== APZ42_019515 (Cytoplasmatic actin) in Daphnia magna ==

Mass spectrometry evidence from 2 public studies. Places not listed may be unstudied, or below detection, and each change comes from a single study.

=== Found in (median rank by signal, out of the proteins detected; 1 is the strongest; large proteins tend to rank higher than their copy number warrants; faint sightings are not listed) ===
whole body  rank 16 of 4400 (1 study)
whole organism  rank 20 of 2300 (1 study)
gut  rank 57 of 5000 (1 study)